Enkurin (ENKUR), Homo sapiens

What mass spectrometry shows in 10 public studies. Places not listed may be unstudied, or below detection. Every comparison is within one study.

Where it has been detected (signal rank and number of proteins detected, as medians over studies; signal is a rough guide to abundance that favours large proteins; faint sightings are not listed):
nasal epithelium ALI culture; no. 690 of 4300 (1 study)
nasal epithelium ALI culture (Homo sapiens with Severe acute respiratory syndrome coronavirus 2); no. 730 of 4300 (1 study)
sperm; no. 850 of 3300 (8 studies, middle half 360 to 1100)
bronchoalveolar lavage fluid; no. 1500 of 4600 (1 study)